PF3D7_0419400 (Oocyst capsule protein), Plasmodium falciparum

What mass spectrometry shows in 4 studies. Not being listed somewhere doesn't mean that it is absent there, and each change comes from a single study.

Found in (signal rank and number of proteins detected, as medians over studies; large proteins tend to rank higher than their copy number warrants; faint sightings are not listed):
- cultured cells (Plasmodium falciparum with Homo sapiens)	#1300 of 2500 (1 study)
- cultured cells	#1900 of 3800 (2 studies, 1800 to 2000)
- gametocytes	#2600 of 4300 (1 study)
- asexual blood stage (Plasmodium falciparum with Homo sapiens)	#3700 of 5900 (1 study)